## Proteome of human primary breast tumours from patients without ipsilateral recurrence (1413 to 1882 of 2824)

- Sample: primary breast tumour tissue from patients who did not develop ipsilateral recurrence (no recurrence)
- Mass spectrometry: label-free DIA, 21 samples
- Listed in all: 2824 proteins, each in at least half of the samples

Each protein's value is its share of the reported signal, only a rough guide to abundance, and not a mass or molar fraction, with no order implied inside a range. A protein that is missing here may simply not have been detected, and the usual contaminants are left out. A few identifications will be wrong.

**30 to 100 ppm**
ABHD10 (Palmitoyl-protein thioesterase ABHD10, mitochondrial); ACOX3 (Peroxisomal acyl-coenzyme A oxidase 3); ACSL3 (Fatty acid CoA ligase Acsl3); ADRM1 (Proteasomal ubiquitin receptor ADRM1); ADSL (Adenylosuccinate lyase); AFG3L2 (Mitochondrial inner membrane m-AAA protease component AFG3L2); AIMP2 (Aminoacyl tRNA synthase complex-interacting multifunctional protein 2); AP1G1 (AP-1 complex subunit gamma-1); AP3S1 (AP-3 complex subunit sigma-1); APOC1 (Apolipoprotein C-I).
APOM (Apolipoprotein M); AQR (RNA helicase aquarius); ARHGEF1 (Rho guanine nucleotide exchange factor 1); ARRB1 (Beta-arrestin-1); ASL (Argininosuccinate lyase); ATP5ME (ATP synthase F(0) complex subunit e, mitochondrial); ATP5PF (ATP synthase peripheral stalk subunit F6, mitochondrial); BACC1 (BPTF-associated chromatin complex component 1); BAG3 (BAG family molecular chaperone regulator 3); BDH1 (D-beta-hydroxybutyrate dehydrogenase, mitochondrial).
C11orf54 (Ester hydrolase C11orf54); C1S (Complement C1s subcomponent); C8A (Complement component C8 alpha chain); CAVIN2 (Caveolae-associated protein 2); CBR3 (Carbonyl reductase [NADPH] 3); CCDC6 (Coiled-coil domain-containing protein 6); CD47 (Leukocyte surface antigen CD47); CDK5RAP3 (CDK5 regulatory subunit-associated protein 3); CHMP4B (Charged multivesicular body protein 4b); CKMT1A (Creatine kinase U-type, mitochondrial).
CMAS (N-acylneuraminate cytidylyltransferase); CMBL (Carboxymethylenebutenolidase homolog); COPS3 (COP9 signalosome complex subunit 3); COPS6 (COP9 signalosome complex subunit 6); COPS7A (COP9 signalosome complex subunit 7a); CSTB (Cystatin-B); CTSH (Pro-cathepsin H); CTSS (Cathepsin S); CZIB (CXXC motif containing zinc binding protein); DBN1 (Drebrin).
DCTN1 (Dynactin subunit 1); DCTPP1 (dCTP pyrophosphatase 1); DDRGK1 (DDRGK domain-containing protein 1); DDX42 (ATP-dependent RNA helicase DDX42); DIAPH1 (Protein diaphanous homolog 1); DKC1 (H/ACA ribonucleoprotein complex subunit DKC1); DNAJB1 (DnaJ homolog subfamily B member 1); DOCK1 (Dedicator of cytokinesis protein 1); DUT (Deoxyuridine 5'-triphosphate nucleotidohydrolase, mitochondrial); DYNC1LI1 (Cytoplasmic dynein 1 light intermediate chain 1).
EFL1 (Elongation factor-like GTPase 1); EIF2B4 (Translation initiation factor eIF2B subunit delta); EIF5 (Eukaryotic translation initiation factor 5); EPN1 (Epsin-1); EPS15 (Epidermal growth factor receptor substrate 15); ESYT2 (Extended synaptotagmin-2); FABP3 (Fatty acid-binding protein, heart); FAM98B (Protein FAM98B); FBP2 (Fructose-1,6-bisphosphatase isozyme 2); FECH (Ferrochelatase, mitochondrial).
FHL1 (Four and a half LIM domains protein 1); FIS1 (Mitochondrial fission 1 protein); FNTA (Protein farnesyltransferase/geranylgeranyltransferase type-1 subunit alpha); GALE (UDP-glucose 4-epimerase); GBF1 (Golgi-specific brefeldin A-resistance guanine nucleotide exchange factor 1); GCA (Grancalcin); GNAO1 (Guanine nucleotide-binding protein G(o) subunit alpha); GPX4 (Phospholipid hydroperoxide glutathione peroxidase GPX4); GRB2 (Growth factor receptor-bound protein 2); GSDMD (Gasdermin-D).
GSPT1 (Eukaryotic peptide chain release factor GTP-binding subunit ERF3A); GSTM2 (Glutathione S-transferase Mu 2); GSTZ1 (Maleylacetoacetate isomerase); HECTD3 (E3 ubiquitin-protein ligase HECTD3); HLA-DQB1 (HLA class II histocompatibility antigen, DQ beta 1 chain); HLA-DRB1 (HLA class II histocompatibility antigen, DRB1 beta chain); HSPA12A (Heat shock 70 kDa protein 12A); IFI16 (Gamma-interferon-inducible protein 16); IKBIP (Inhibitor of nuclear factor kappa-B kinase-interacting protein); ILVBL (2-hydroxyacyl-CoA lyase 2).
IRF2BP2 (Interferon regulatory factor 2-binding protein 2); IRGQ (Immunity-related GTPase family Q protein); ISG15 (Ubiquitin-like protein ISG15); ITGA5 (Integrin alpha-5); KTN1 (Kinectin); KYAT3 (Kynurenine--oxoglutarate transaminase 3); LAMTOR3 (Ragulator complex protein LAMTOR3); LBP (Lipopolysaccharide-binding protein); LETM1 (Mitochondrial proton/calcium exchanger protein); LGMN (Legumain).
LHPP (Phospholysine phosphohistidine inorganic pyrophosphate phosphatase); LNPK (Endoplasmic reticulum junction formation protein lunapark); LZIC (Protein LZIC); MACROD1 (ADP-ribose glycohydrolase MACROD1); MANF (Mesencephalic astrocyte-derived neurotrophic factor); MAPK14 (Mitogen-activated protein kinase 14); MCM7 (DNA replication licensing factor MCM7); MPO (Myeloperoxidase); MRPS22 (Small ribosomal subunit protein mS22); MTDH (Protein LYRIC).
MTHFD1L (Monofunctional C1-tetrahydrofolate synthase, mitochondrial); MYG1 (MYG1 exonuclease); MYH11 (Myosin-11); MYO1B (Unconventional myosin-Ib); MYO1F (Unconventional myosin-If); NAPRT (Nicotinate phosphoribosyltransferase); NCKAP1 (Nck-associated protein 1); NCLN (BOS complex subunit NCLN); NDUFA5 (NADH dehydrogenase [ubiquinone] 1 alpha subcomplex subunit 5); NDUFB8 (NADH dehydrogenase [ubiquinone] 1 beta subcomplex subunit 8, mitochondrial).
NDUFB9 (NADH dehydrogenase [ubiquinone] 1 beta subcomplex subunit 9); NEB (Nebulin); NENF (Neudesin); NFKB1 (Nuclear factor NF-kappa-B p105 subunit); NIF3L1 (NIF3-like protein 1); NIPSNAP3A (Protein NipSnap homolog 3A); NMT1 (Glycylpeptide N-tetradecanoyltransferase 1); NUDT16 (U8 snoRNA-decapping enzyme); NUP98 (Nuclear pore complex protein Nup98-Nup96); NXF1 (Nuclear RNA export factor 1).
OCIAD1 (OCIA domain-containing protein 1); OPA1 (Dynamin-like GTPase OPA1, mitochondrial); OPLAH (5-oxoprolinase); OSBP (Oxysterol-binding protein 1); OSGEP (tRNA N6-adenosine threonylcarbamoyltransferase); OSTF1 (Osteoclast-stimulating factor 1); PACSIN2 (Protein kinase C and casein kinase substrate in neurons protein 2); PAIP1 (Polyadenylate-binding protein-interacting protein 1); PARP4 (Protein mono-ADP-ribosyltransferase PARP4); PARP9 (Protein mono-ADP-ribosyltransferase PARP9).
PARVA (Alpha-parvin); PCCA (Propionyl-CoA carboxylase alpha chain, mitochondrial); PDCD10 (Programmed cell death protein 10); PDCD5 (Programmed cell death protein 5); PDGFRB (Platelet-derived growth factor receptor beta); PDLIM4 (PDZ and LIM domain protein 4); PFKP (ATP-dependent 6-phosphofructokinase, platelet type); PGAM2 (Phosphoglycerate mutase 2); PGLYRP2 (N-acetylmuramoyl-L-alanine amidase); PHPT1 (14 kDa phosphohistidine phosphatase).
PITHD1 (PITH domain-containing protein 1); PLGRKT (Plasminogen receptor (KT)); PLXNB2 (Plexin-B2); PMM2 (Phosphomannomutase 2); PPA2 (Inorganic pyrophosphatase 2, mitochondrial); PPP1R13L (RelA-associated inhibitor); PPP5C (Serine/threonine-protein phosphatase 5); PRMT5 (Protein arginine N-methyltransferase 5); PRPSAP2 (Phosphoribosyl pyrophosphate synthase-associated protein 2); PSMD14 (26S proteasome non-ATPase regulatory subunit 14).
PSME3 (Proteasome activator complex subunit 3); PTGES2 (Prostaglandin E synthase 2); PTGFRN (Prostaglandin F2 receptor negative regulator); PTK7 (Inactive tyrosine-protein kinase 7); PTPN11 (Tyrosine-protein phosphatase non-receptor type 11); PTPRF (Receptor-type tyrosine-protein phosphatase F); QTRT1 (Queuine tRNA-ribosyltransferase catalytic subunit 1); RAB3GAP2 (Rab3 GTPase-activating protein non-catalytic subunit); RAB5A (Ras-related protein Rab-5A); RALA (Ras-related protein Ral-A).
RBM47 (RNA-binding protein 47); RBM8A (RNA-binding protein 8A); RBP1 (Retinol-binding protein 1); RBP4 (Retinol-binding protein 4); RDH11 (Retinol dehydrogenase 11); RETSAT (All-trans-retinol 13,14-reductase); RHOG (Rho-related GTP-binding protein RhoG); RMDN1 (Regulator of microtubule dynamics protein 1); RPL30 (Large ribosomal subunit protein eL30); RPL35A (Large ribosomal subunit protein eL33).
RPS17 (Small ribosomal subunit protein eS17); RPS5 (Small ribosomal subunit protein uS7); RSL1D1 (Ribosomal L1 domain-containing protein 1); RTCA (RNA 3'-terminal phosphate cyclase); SARS2 (Serine--tRNA ligase, mitochondrial); SART3 (Spliceosome associated factor 3, U4/U6 recycling protein); SEPHS1 (Selenide, water dikinase 1); SERBP1 (SERPINE1 mRNA-binding protein 1); SF3A3 (Splicing factor 3A subunit 3); SFXN1 (Sideroflexin-1).
SHTN1 (Shootin-1); SLC25A4 (ADP/ATP translocase 1); SMU1 (WD40 repeat-containing protein SMU1); SNU13 (NHP2-like protein 1); SNX5 (Sorting nexin-5); SRP72 (Signal recognition particle subunit SRP72); STAU1 (Double-stranded RNA-binding protein Staufen homolog 1); STMN1 (Stathmin); STRAP (Serine-threonine kinase receptor-associated protein); STT3B (Dolichyl-diphosphooligosaccharide--protein glycosyltransferase subunit STT3B).
STUB1 (E3 ubiquitin-protein ligase CHIP); STXBP3 (Syntaxin-binding protein 3); SUCLA2 (Succinate--CoA ligase [ADP-forming] subunit beta, mitochondrial); TAP1 (Antigen peptide transporter 1); TAX1BP3 (Tax1-binding protein 3); TBC1D17 (TBC1 domain family member 17); TBCB (Tubulin-folding cofactor B); TES (Testin); TFAM (Transcription factor A, mitochondrial); THEM6 (Protein THEM6).
THOP1 (Thimet oligopeptidase); THY1 (Thy-1 membrane glycoprotein); TIMM44 (Mitochondrial import inner membrane translocase subunit TIM44); TIMP1 (Metalloproteinase inhibitor 1); TIMP3 (Metalloproteinase inhibitor 3); TMED2 (Transmembrane emp24 domain-containing protein 2); TMED4 (Transmembrane emp24 domain-containing protein 4); TMX1 (Thioredoxin-related transmembrane protein 1); TP53I3 (Quinone oxidoreductase PIG3); TPM3 (Tropomyosin alpha-3 chain).
TSG101 (Tumor susceptibility gene 101 protein); TXNRD1 (Thioredoxin reductase 1, cytoplasmic); UBE2I (SUMO-conjugating enzyme UBC9); UBE2L3 (Ubiquitin-conjugating enzyme E2 L3); UBE3A (Ubiquitin-protein ligase E3A); UROD (Uroporphyrinogen decarboxylase); VTA1 (Vacuolar protein sorting-associated protein VTA1 homolog); VWA1 (von Willebrand factor A domain-containing protein 1); WASHC5 (WASH complex subunit 5); XRN2 (5'-3' exoribonuclease 2).

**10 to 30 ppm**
ABHD16A (Phosphatidylserine lipase ABHD16A); ACOT13 (Acyl-coenzyme A thioesterase 13); ACSS1 (Acetyl-coenzyme A synthetase 2-like, mitochondrial); ADD1 (Alpha-adducin); ADD3 (Gamma-adducin); AGO1 (Protein argonaute-1); AGPS (Alkyldihydroxyacetonephosphate synthase, peroxisomal); ALDH5A1 (Succinate-semialdehyde dehydrogenase, mitochondrial); AMDHD2 (N-acetylglucosamine-6-phosphate deacetylase); ANK3 (Ankyrin-3); ANP32B (Acidic leucine-rich nuclear phosphoprotein 32 family member B); ANP32E (Acidic leucine-rich nuclear phosphoprotein 32 family member E); AP1S1 (AP-1 complex subunit sigma-1A); APOC2 (Apolipoprotein C-II); APOL1 (Apolipoprotein L1); ARF5 (ADP-ribosylation factor 5); ARFIP2 (Arfaptin-2); ARSA (Arylsulfatase A); ASS1 (Argininosuccinate synthase); ATG7 (Ubiquitin-like modifier-activating enzyme ATG7); ATP13A1 (Endoplasmic reticulum transmembrane helix translocase).
ATP1B3 (Sodium/potassium-transporting ATPase subunit beta-3); ATP6V1C1 (V-type proton ATPase subunit C 1); ATP6V1H (V-type proton ATPase subunit H); ATXN10 (Ataxin-10); ATXN2L (Ataxin-2-like protein); BCAP31 (B-cell receptor-associated protein 31); BCAT2 (Branched-chain-amino-acid aminotransferase, mitochondrial); C4A (Complement C4-A); C6 (Complement component C6); CA12 (Carbonic anhydrase 12); CAB39 (Calcium-binding protein 39); CBX3 (Chromobox protein homolog 3); CD276 (CD276 antigen); CDIPT (CDP-diacylglycerol--inositol 3-phosphatidyltransferase); CFI (Complement factor I); CHTOP (Chromatin target of PRMT1 protein); CISD1 (CDGSH iron-sulfur domain-containing protein 1); CLNS1A (Methylosome subunit pICln); CLTA (Clathrin light chain A); COG4 (Conserved oligomeric Golgi complex subunit 4); COG6 (Conserved oligomeric Golgi complex subunit 6).
COMT (Catechol O-methyltransferase); COPS5 (COP9 signalosome complex subunit 5); COX5A (Cytochrome c oxidase subunit 5A, mitochondrial); CPB2 (Carboxypeptidase B2); CPT1A (Carnitine O-palmitoyltransferase 1, liver isoform); CPT2 (Carnitine O-palmitoyltransferase 2, mitochondrial); CPXM1 (Probable carboxypeptidase X1); CRAT (Carnitine O-acetyltransferase); CSDE1 (Cold shock domain-containing protein E1); CST3 (Cystatin-C); CTBP2 (C-terminal-binding protein 2); CTNNBL1 (Beta-catenin-like protein 1); CUL5 (Cullin-5); DAP3 (Small ribosomal subunit protein mS29); DARS2 (Aspartate--tRNA ligase, mitochondrial); DBT (Lipoamide acyltransferase component of branched-chain alpha-keto acid dehydrogenase complex, mitochondrial); DCTN3 (Dynactin subunit 3); DCTN4 (Dynactin subunit 4); DENR (Density-regulated protein); DHRS7B (Dehydrogenase/reductase SDR family member 7B); DHX30 (ATP-dependent RNA helicase DHX30).
DIS3 (Exosome complex exonuclease RRP44); DNAJC13 (DnaJ homolog subfamily C member 13); DNAJC27 (DnaJ homolog subfamily C member 27); DPYD (Dihydropyrimidine dehydrogenase [NADP(+)]); DRG1 (Developmentally-regulated GTP-binding protein 1); DRG2 (Developmentally-regulated GTP-binding protein 2); DYNLL1 (Dynein light chain 1, cytoplasmic); EDF1 (Endothelial differentiation-related factor 1); EEF1A2 (Elongation factor 1-alpha 2); EEF1E1 (Eukaryotic translation elongation factor 1 epsilon-1); EFHD2 (EF-hand domain-containing protein D2); EIF2A (Eukaryotic translation initiation factor 2A); EIF2S2 (Eukaryotic translation initiation factor 2 subunit 2); EIF3G (Eukaryotic translation initiation factor 3 subunit G); EMC2 (ER membrane protein complex subunit 2); EPB41L1 (Band 4.1-like protein 1); ERLEC1 (Endoplasmic reticulum lectin 1); EXOC2 (Exocyst complex component 2); F12 (Coagulation factor XII); FABP7 (Fatty acid-binding protein, brain); FAM114A1 (Protein NOXP20).
FAP (Prolyl endopeptidase FAP); FCGRT (IgG receptor FcRn large subunit p51); FKBP10 (Peptidyl-prolyl cis-trans isomerase FKBP10); FLAD1 (FAD synthase); GALNT2 (Polypeptide N-acetylgalactosaminyltransferase 2); GAR1 (H/ACA ribonucleoprotein complex subunit 1); GLG1 (Golgi apparatus protein 1); GLIPR2 (Golgi-associated plant pathogenesis-related protein 1); GLS (Glutaminase kidney isoform, mitochondrial); GOLGA2 (Golgin subfamily A member 2); GOLT1B (Vesicle transport protein GOT1B); GTF2E2 (Transcription initiation factor IIE subunit beta); GUK1 (Guanylate kinase); GYG1 (Glycogenin-1); HDHD2 (Haloacid dehalogenase-like hydrolase domain-containing protein 2); HLA-DRA (HLA class II histocompatibility antigen, DR alpha chain); HLA-F (HLA class I histocompatibility antigen, alpha chain F); HS1BP3 (HCLS1-binding protein 3); HSD17B11 (Estradiol 17-beta-dehydrogenase 11); HSPA12B (Heat shock 70 kDa protein 12B); IAH1 (Isoamyl acetate-hydrolyzing esterase 1 homolog).
IFI30 (Gamma-interferon-inducible lysosomal thiol reductase); IFI35 (Interferon-induced 35 kDa protein); IFI44 (Interferon-induced protein 44); IGF2R (Cation-independent mannose-6-phosphate receptor); IGKV4-1 (Immunoglobulin kappa variable 4-1); IPO4 (Importin-4); IPO9 (Importin-9); ISOC2 (Isochorismatase domain-containing protein 2); IST1 (IST1 homolog); ITGB5 (Integrin beta-5); LANCL2 (LanC-like protein 2); LARP1 (La-related protein 1); LIG3 (DNA ligase 3); LSM1 (U6 snRNA-associated Sm-like protein LSm1); LSM8 (U6 snRNA-associated Sm-like protein LSm8); MAN2B1 (Lysosomal alpha-mannosidase); MAPK13 (Mitogen-activated protein kinase 13); MAVS (Mitochondrial antiviral-signaling protein); METTL26 (Methyltransferase-like 26); MGST3 (Glutathione S-transferase 3, mitochondrial); MIA3 (Transport and Golgi organization protein 1 homolog).
MMP2 (72 kDa type IV collagenase); MRPL11 (Large ribosomal subunit protein uL11m); MRPL39 (Large ribosomal subunit protein mL39); MRPL49 (Large ribosomal subunit protein mL49); MRPS34 (Small ribosomal subunit protein mS34); MTREX (Exosome RNA helicase MTR4); MVB12B (Multivesicular body subunit 12B); MX2 (Interferon-induced GTP-binding protein Mx2); MYBBP1A (Myb-binding protein 1A); MYLK (Myosin light chain kinase, smooth muscle); NAAA (N-acylethanolamine-hydrolyzing acid amidase); NAE1 (NEDD8-activating enzyme E1 regulatory subunit); NAPG (Gamma-soluble NSF attachment protein); NEK9 (Serine/threonine-protein kinase Nek9); NHLRC2 (NHL repeat-containing protein 2); NOP2 (28S rRNA (cytosine(4447)-C(5))-methyltransferase); NT5C2 (Cytosolic purine 5'-nucleotidase); NUP133 (Nuclear pore complex protein Nup133); NUP205 (Nuclear pore complex protein Nup205); NUP214 (Nuclear pore complex protein Nup214); NUP43 (Nucleoporin Nup43).
OAS2 (2'-5'-oligoadenylate synthase 2); OGA (Protein O-GlcNAcase); OXCT1 (Succinyl-CoA:3-ketoacid coenzyme A transferase 1, mitochondrial); PEF1 (Peflin); PGAM5 (Serine/threonine-protein phosphatase PGAM5, mitochondrial); PHYHD1 (Phytanoyl-CoA dioxygenase domain-containing protein 1); PIP4K2A (Phosphatidylinositol 5-phosphate 4-kinase type-2 alpha); PKP3 (Plakophilin-3); PLBD2 (Putative phospholipase B-like 2); PLOD3 (Multifunctional procollagen lysine hydroxylase and glycosyltransferase LH3); PLXDC2 (Plexin domain-containing protein 2); PMPCA (Mitochondrial-processing peptidase subunit alpha); POLR2B (DNA-directed RNA polymerase II subunit RPB2); PON2 (Serum paraoxonase/arylesterase 2); PPFIBP1 (Liprin-beta-1); PPIF (Peptidyl-prolyl cis-trans isomerase F, mitochondrial); PPL (Periplakin); PPP2R5D (Serine/threonine-protein phosphatase 2A 56 kDa regulatory subunit delta isoform); PPP3CA (Protein phosphatase 3 catalytic subunit alpha); PREX1 (Phosphatidylinositol 3,4,5-trisphosphate-dependent Rac exchanger 1 protein); PRKACA (cAMP-dependent protein kinase catalytic subunit alpha).
PRKAR2B (cAMP-dependent protein kinase type II-beta regulatory subunit); PRXL2A (Peroxiredoxin-like 2A); PSMB6 (Proteasome subunit beta type-6); PTGR1 (Prostaglandin reductase 1); PTGR2 (Prostaglandin reductase 2); PTPRC (Receptor-type tyrosine-protein phosphatase C); PTRH2 (Peptidyl-tRNA hydrolase 2, mitochondrial); PURB (Transcriptional regulator protein Pur-beta); PUS1 (Pseudouridylate synthase 1 homolog); PXDN (Peroxidasin homolog); PYGM (Glycogen phosphorylase, muscle form); RAB13 (Ras-related protein Rab-13); RAB27A (Ras-related protein Rab-27A); RAB5B (Ras-related protein Rab-5B); RAD21 (Double-strand-break repair protein rad21 homolog); RBBP7 (Histone-binding protein RBBP7); RBM12 (RNA-binding protein 12); RDH14 (Retinol dehydrogenase 14); RIC8A (Chaperone Ric-8A); RMDN3 (Regulator of microtubule dynamics protein 3); RMND1 (Required for meiotic nuclear division protein 1 homolog).
RNASET2 (Ribonuclease T2); RNF213 (E3 ubiquitin-protein ligase RNF213); RPA2 (Replication protein A 32 kDa subunit); RPS11 (Small ribosomal subunit protein uS17); SAA4 (Serum amyloid A-4 protein); SBDS (Ribosome maturation protein SBDS); SCAMP2 (Secretory carrier-associated membrane protein 2); SEC24A (Protein transport protein Sec24A); SEC63 (Translocation protein SEC63 homolog); SEH1L (Nucleoporin SEH1); SEPHS2 (Selenide, water dikinase 2); SEPTIN8 (Septin-8); SF3B4 (Splicing factor 3B subunit 4); SF3B6 (Splicing factor 3B subunit 6); SGPL1 (Sphingosine-1-phosphate lyase 1); SGTA (Small glutamine-rich tetratricopeptide repeat-containing protein alpha); SH3KBP1 (SH3 domain-containing kinase-binding protein 1); SHMT1 (Serine hydroxymethyltransferase, cytosolic); SNAP29 (Synaptosomal-associated protein 29); SNRNP40 (U5 small nuclear ribonucleoprotein 40 kDa protein); SNRPC (U1 small nuclear ribonucleoprotein C).
SORBS3 (Vinexin); SORT1 (Sortilin); SPON1 (Spondin-1); SRP54 (Signal recognition particle subunit SRP54); SRPRA (Signal recognition particle receptor subunit alpha); SRPRB (Signal recognition particle receptor subunit beta); SRSF3 (Serine/arginine-rich splicing factor 3); STIM1 (Stromal interaction molecule 1); STT3A (Dolichyl-diphosphooligosaccharide--protein glycosyltransferase subunit STT3A); STX12 (Syntaxin-12); SYNPO2 (Synaptopodin-2); TBC1D15 (TBC1 domain family member 15); TGFB1I1 (Transforming growth factor beta-1-induced transcript 1 protein); THUMPD1 (THUMP domain-containing protein 1); TM9SF2 (Transmembrane 9 superfamily member 2); TM9SF4 (Transmembrane 9 superfamily member 4); TRAPPC3 (Trafficking protein particle complex subunit 3); TRIOBP (TRIO and F-actin-binding protein); TRMT112 (Multifunctional methyltransferase subunit TRM112-like protein); TSFM (Elongation factor Ts, mitochondrial); TSR1 (Pre-rRNA-processing protein TSR1 homolog).
TSTD1 (Thiosulfate:glutathione sulfurtransferase); TTC1 (Tetratricopeptide repeat protein 1); UBA7 (Ubiquitin-like modifier-activating enzyme 7); UBFD1 (Ubiquitin domain-containing protein UBFD1); UBL4A (Ubiquitin-like protein 4A); UBQLN1 (Ubiquilin-1); UFD1 (Ubiquitin recognition factor in ER-associated degradation protein 1); USP39 (Ubiquitin carboxyl-terminal hydrolase 39); VCPIP1 (Deubiquitinating protein VCPIP1); VPS11 (Vacuolar protein sorting-associated protein 11 homolog); VPS26B (Vacuolar protein sorting-associated protein 26B); VPS29 (Vacuolar protein sorting-associated protein 29); VPS45 (Vacuolar protein sorting-associated protein 45); WASL (Actin nucleation-promoting factor WASL); WDR77 (Methylosome protein WDR77); WIPF1 (WAS/WASL-interacting protein family member 1); XPO7 (Exportin-7); YAP1 (Transcriptional coactivator YAP1); ZFR (Zinc finger RNA-binding protein).